**Nrm Nurim, Mus musculus**

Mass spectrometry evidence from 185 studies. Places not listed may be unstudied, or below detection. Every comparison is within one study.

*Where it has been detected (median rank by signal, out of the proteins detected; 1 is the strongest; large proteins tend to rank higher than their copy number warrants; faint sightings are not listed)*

bone marrow inflammatory monocytes	#600 of 6700 (1 study)
liver-recruited macrophages	#930 of 4600 (1 study)
cardiomyocytes	#1100 of 5500 (1 study)
naive CD4+ T cells	#1100 of 4500 (1 study)
bone marrow	#1600 of 7600 (2 studies, 1500 to 1600)
kidney glomerulus	#1800 of 8800 (1 study)
glomerular endothelial cells	#1300 of 4000 (1 study)
spinal cord macrophages	#2000 of 8400 (1 study)
blood myeloid cells	#1700 of 6000 (1 study)
γδT17 cells	#1700 of 6100 (1 study)
superior mesenteric artery	#1100 of 2400 (1 study)
paw skin	#1900 of 6900 (2 studies, 1600 to 2100)
forebrain excitatory neurons	#1600 of 4700 (1 study)
bone marrow neutrophils	#1500 of 4000 (3 studies, 920 to 1700)
thoracic aorta	#2100 of 7900 (1 study)
lung neutrophils	#1600 of 4000 (2 studies, 1200 to 1900)
hematopoietic progenitor cells	#2000 of 6600 (1 study)
peritoneal macrophages	#2100 of 6800 (1 study)
cardiac outflow tract	#2000 of 6200 (1 study)
spinal cord stem cell cultures	#2300 of 7700 (1 study)
leukemia stem cells	#2000 of 6100 (2 studies, 1900 to 2100)
thymus	#2300 of 7900 (2 studies, 2100 to 2500)
GT1-7 cells	#1700 of 4200 (1 study)
inhibitory forebrain neurons	#1600 of 3800 (1 study)
blood basophils	#1600 of 3700 (1 study)
calvaria	#1800 of 4600 (1 study)
mesangial cells	#1600 of 3500 (1 study)
pancreatic epithelial cells	#2000 of 5400 (1 study)
Hoxb8-derived neutrophils	#1800 of 3900 (1 study)
spleen	#2500 of 8100 (7 studies, 1900 to 4600)
splenic red pulp macrophages	#2300 of 6400 (1 study)
brain endothelial cells	#2100 of 5500 (3 studies, 1900 to 2200)
MEF cells	#2100 of 5100 (1 study)
B cells	#2200 of 6000 (1 study)
glomeruli	#3000 of 9700 (1 study)
CD8+ T cells	#2500 of 6700 (8 studies, middle half 2200 to 2800)
Neuro-2a cells	#2600 of 7200 (2 studies, 2200 to 3100)
hepatoma cells	#2900 of 8600 (1 study)
cytotoxic T cells	#2600 of 6700 (4 studies, 2500 to 3700)
ovary	#2600 of 6900 (2 studies, 2200 to 3100)
pluripotent stem cells	#2700 of 7000 (1 study)
C2C12 cells	#2700 of 7200 (1 study)
T cells	#2500 of 6100 (3 studies, 2300 to 3000)
large intestine	#2800 of 7300 (1 study)
stomach	#2900 of 7700 (3 studies, 2600 to 4400)
J774A.1 cells	#2600 of 5900 (1 study)
pancreatic islets	#3100 of 8400 (3 studies, 3100 to 5300)
lung	#2800 of 7000 (7 studies, 1500 to 4600)
bone marrow monocytes	#2200 of 4100 (1 study)
AML cells	#2600 of 5600 (1 study)
microglia	#2700 of 6300 (7 studies, 1900 to 4000)
bone marrow pro/pre-B cells	#2200 of 4200 (1 study)
left ventricle	#2500 of 5000 (2 studies, 1900 to 3100)
small cell lung cancer cells	#2700 of 5700 (1 study)
testis	#3300 of 8400 (3 studies, 2800 to 6400)
pelvis	#2900 of 6100 (1 study)
colon	#3400 of 8800 (3 studies, 2100 to 6500)
CD4+ T cells	#3100 of 7100 (5 studies, 1700 to 4700)
IMG microglial cells	#3200 of 7700 (2 studies, 3200 to 3300)
spleen B cells	#2800 of 5900 (2 studies, 2800 to 2900)
forearm bone	#3000 of 6400 (1 study)
synovial fluid cells	#2100 of 3100 (1 study)
fibroblasts	#3100 of 6400 (2 studies, 2900 to 3300)
Ba/F3 cells	#2700 of 4900 (1 study)
dorsal root ganglion	#3700 of 8800 (2 studies, 3600 to 3800)
marginal zone B cells	#2800 of 4900 (1 study)
splenic marginal zone B cells	#2800 of 4900 (1 study)
cortical neurons	#3300 of 6900 (1 study)
heart	#3200 of 6500 (3 studies, 2400 to 3700)
activated B cells	#3500 of 7800 (2 studies, 3000 to 3900)
retina	#3000 of 5800 (7 studies, 800 to 4700)
C2C12 myotubes	#2400 of 3800 (3 studies, 2100 to 3300)
cortex	#3300 of 6700 (1 study)
gonadal white adipocytes	#3500 of 7600 (1 study)
adipose tissue	#3300 of 6500 (1 study)
embryonic stem cells	#3300 of 6800 (9 studies, middle half 2900 to 4100)
T-cell blasts	#2600 of 4100 (1 study)
embryonic fibroblasts	#3400 of 6900 (7 studies, 1300 to 4400)
Th2 cells	#3400 of 7100 (1 study)
Hoxb8 progenitor cells	#2800 of 4800 (1 study)
distal colon	#3200 of 6000 (1 study)
bone marrow-derived macrophages	#3400 of 6400 (4 studies, 2300 to 5300)
sciatic nerve	#3500 of 7100 (2 studies, 3100 to 4000)
small intestine	#3500 of 6900 (1 study)
activated CD4+ T cells	#2900 of 4600 (2 studies, 2600 to 3300)
nucleus pulposus	#2800 of 4300 (1 study)
RAW264.7 cells	#3200 of 5300 (3 studies, 2000 to 3500)
intestinal epithelial cells	#3700 of 7300 (1 study)
naive CD8+ T cells	#3000 of 4700 (2 studies, 2400 to 3600)
immortalized bone marrow-derived macrophages	#3200 of 5100 (1 study)
MIN6 cells	#4100 of 8300 (1 study)
primary neurons	#4300 of 9200 (1 study)
preosteoclasts	#3400 of 5600 (1 study)
gonadal adipose tissue	#3600 of 6400 (1 study)
ileum	#3600 of 6100 (1 study)
podocytes	#3400 of 5500 (2 studies, 1600 to 5200)
skeletal muscle	#4000 of 7500 (2 studies, 3100 to 5000)
femur	#3700 of 6200 (1 study)
subcutaneous white adipose tissue	#3900 of 7100 (2 studies, 3400 to 4500)
astrocytes	#3900 of 6800 (2 studies, 3700 to 4000)
somites	#4100 of 7500 (1 study)
proximal colon	#3700 of 5900 (1 study)
epididymal white adipose tissue	#3900 of 6700 (2 studies, 3300 to 4600)
BV-2 cells	#4400 of 8100 (1 study)
lung tumor	#3600 of 5500 (1 study)
anterior presomitic mesoderm	#4300 of 7500 (1 study)
B16-F10 cells	#4400 of 7400 (1 study)
subcutaneous adipose tissue	#4900 of 8700 (1 study)
colon epithelium (Mus musculus with Citrobacter rodentium)	#4200 of 6300 (1 study)
forebrain	#4700 of 7600 (1 study)
brown adipose tissue	#4200 of 6100 (3 studies, 2800 to 5000)
jejunum	#4700 of 7600 (2 studies, 3200 to 6300)
brain	#4700 of 7400 (3 studies, 3300 to 4800)
lymph node T cells	#4600 of 7000 (1 study)
blood progenitor cells	#5000 of 8300 (1 study)
visceral adipose tissue	#5200 of 8700 (1 study)
cerebral cortex	#4800 of 7000 (1 study)
Hepa 1-6 cells	#5200 of 7800 (1 study)
posterior presomitic mesoderm	#5100 of 7400 (1 study)
hippocampal neurons	#5300 of 8000 (1 study)

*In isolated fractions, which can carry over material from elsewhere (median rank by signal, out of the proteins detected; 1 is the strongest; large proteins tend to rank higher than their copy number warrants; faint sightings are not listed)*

bone marrow, membranes	#740 of 8500 (1 study)
C2C12 cells, nucleus	#720 of 5800 (1 study)
brain microvessels, microvascular fragments	#2500 of 9100 (1 study)

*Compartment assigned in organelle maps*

nucleus	liver

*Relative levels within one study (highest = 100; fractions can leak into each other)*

microglia 100, BV-2 cells 15, cultured microglia 5
lung 100, bone marrow 88, spleen 66, large intestine 45, down to kidney 14
paw skin 100, dorsal root ganglion 44, sciatic nerve 25, dorsal spinal cord 13
fractions of neural stem cells: nucleus 100, whole 33, cytosol 6
fractions of 4T1 cells: blebbisomes 100, motile vesicles 93, 2800 g pellet 79, large extracellular vesicles 39, down to small extracellular vesicles 4

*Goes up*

day 4 neutrophils vs day 0 progenitors, control cells [neutrophils differentiated from mouse Hoxb8 cells for 4 days vs mouse Hoxb8 cell-derived progenitors, before differentiation]: 2.1× (n=3)
cerulein-induced acute pancreatitis vs sham [pancreas of mice]: 1.5× (n=6)
round spermatids vs late diplotene spermatocytes [sorted male germ cells from mouse testis]: 5× (n=3)
zygotene vs leptotene spermatocytes [sorted male germ cells from mouse testis]: 2.9× (n=3)

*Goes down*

LPS + IL-4 stimulation vs naive [primary B cells from mouse lymph nodes, activated in culture]: 4.6× (n=3)
activated vs naive [primary B cells from mouse lymph nodes]: 1.5× (n=3)
LPS and IL-4 (24 h) vs naive [CD19+ B cells sorted from lymph nodes of adult C57BL/6 mice]: 1.7× (n=3)
TLR9 ligand added vs none, in wild-type B cells stimulated with anti-IgM and anti-CD40 [splenic CD23+ B cells from mice, purified and stimulated in vitro]: 1.4× (n=4)
TLR9 ligand added vs none, in Rock1 knockout B cells stimulated with anti-IgM and anti-CD40 [splenic CD23+ B cells from mice, purified and stimulated in vitro]: 1.3× (n=4)
anti-CD40 + IL-4 (40 h) vs naive [B cells purified from lymph nodes of adult C57BL/6 mice]: 2.4× (n=3)
anti-IgM (40 h) vs naive [B cells purified from lymph nodes of adult C57BL/6 mice]: 1.7× (n=3)
anti-IgM + anti-CD40 (40 h) vs naive [B cells purified from lymph nodes of adult C57BL/6 mice]: 2.3× (n=3)
anti-IgM + anti-CD40 + IL-4 (40 h) vs naive [B cells purified from lymph nodes of adult C57BL/6 mice]: 2.7× (n=3)
anti-IgM + IL-4 (40 h) vs naive [B cells purified from lymph nodes of adult C57BL/6 mice]: 2.9× (n=3)
Compound 27 Elovl1 inhibitor (7 days) vs vehicle [membrane fraction of bone marrow cells from INR leukemic mice co-cultured with bone marrow endothelial cells]: 2.2× (n=3)
24 h starvation vs untreated [cultured Kras-driven mouse cancer cells (PMXS vector control line)]: 1.6× (n=3)
FOXK1 overexpression vs empty vector, both activated with CD3/CD28 for 24 h [primary CD4+ T cells from mice transduced with a Foxk1 vector vs primary CD4+ T cells from mice transduced with an empty vector]: 1.7× (n=4)
FOXK1 overexpression vs empty vector, both activated with CD3/CD28 for 48 h [primary CD4+ T cells from mice transduced with a Foxk1 vector vs primary CD4+ T cells from mice transduced with an empty vector]: 1.6× (n=4)
CD3/CD28 stimulation for 48 h vs not stimulated, Foxk1 knockout [CD8+ T cells from wild-type mice]: 1.9× (n=4)
DSS colitis day 80 vs healthy [decellularized extracellular matrix of colon from mice]: 4.5× (n=5)
wild-type C. rodentium-attached cells (6 dpi) vs uninfected [EpCAM+ colonic epithelial cells sorted from distal colon of C57BL/6 mice]: 1.4× (n=3)
serum/LIF steady state vs 2iL ground state [mouse E14Tg2a embryonic stem cells]: 1.9× (n=3)
2iL to serum/LIF for 3 days vs 2iL [mouse E14Tg2a embryonic stem cells]: 1.9× (n=3)
Elp3 knockout vs control, both DMSO [mouse EPP2 pancreatic cancer cells with doxycycline-induced Cas9]: 1.6× (n=5)
Ctu1 knockout vs control, both with 50 nM rapamycin [mouse EPP2 pancreatic cancer cells with doxycycline-induced Cas9]: 2.5× (n=5)
Elp3 knockout vs control, both with 50 nM rapamycin [mouse EPP2 pancreatic cancer cells with doxycycline-induced Cas9]: 2.7× (n=5)
50 nM rapamycin (40 h) vs DMSO in Ctu1 knockout cells [mouse EPP2 pancreatic cancer cells with doxycycline-induced Cas9]: 2.2× (n=5)
50 nM rapamycin (40 h) vs DMSO in Elp3 knockout cells [mouse EPP2 pancreatic cancer cells with doxycycline-induced Cas9]: 1.9× (n=5)
72 h vs 0 h [mouse embryonic stem cell-derived gastruloids]: 1.6× (n=3)
LPS (24 h) vs untreated, in wild type cells [immortalized adult-derived mouse microglial (IMG) cells]: 1.9× (n=3)
LPS (24 h) vs untreated, in Kdm5b knockout cells [immortalized adult-derived mouse microglial (IMG) cells]: 2.1× (n=3)
high-fat diet-induced obesity vs chow-fed control [inguinal white adipose tissue of adult male C57BL/6J mice]: 1.8× (n=5)
4 weeks vs 1 week of age [kidney of C57BL/6J mice]: 2.2× (n=10)
AML1-ETO-driven vs MLL-AF9-driven leukemia [leukemia stem cell-enriched GFP+Kit+ bone marrow cells from mice transplanted with LSK cells transduced with an oncogene]: 1.8× (n=4)
IgE and IL-4 vs untreated [cultured primary mouse mast cells]: 3.2× (n=4)
IgE and IL-33 vs untreated [cultured primary mouse mast cells]: 2.3× (n=4)
IL-4 and IL-33 vs untreated [cultured primary mouse mast cells]: 2.9× (n=4)
IgE, IL-4 and IL-33 vs untreated [cultured primary mouse mast cells]: 2× (n=4)
low arginine vs normal arginine medium, both with GCN2iB [mouse MBEC4 brain microvascular endothelial cells]: 1.6× (n=3)
beta-cell Vps41 knockout vs floxed control [pancreatic islets of female mice]: 1.5× (n=3)
smooth muscle-specific LRP1 knockout vs wild type [superior mesenteric artery of 14-week-old mice]: 2× (n=4)

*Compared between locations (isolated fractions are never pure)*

MoVes vs small EVs [extracellular vesicles from mouse 4T1 breast cancer cells]: 29× higher (n=3)
MoVes vs large EVs [extracellular vesicles from mouse 4T1 breast cancer cells]: 2.1× higher (n=3)
brain capillary fraction vs whole brain lysate [Mus musculus]: 5.6× higher (n=4)
isolated brain endothelial cells vs full brain tissue [Mus musculus]: quantified only in Brain endothelial cells (n=4)
dorsal spinal cord vs dorsal root ganglia [Mus musculus]: 3.3× lower (n=6)
nucleus vs whole cell input [mouse neural stem cells]: 2.9× higher (n=4)
nucleus vs cytosol [mouse neural stem cells]: 16× higher (n=4)
pDC vs cDC2 [Mus musculus]: 1.8× lower (n=4)
podocytes vs endothelial cells [Mus musculus]: 1.7× lower (n=5)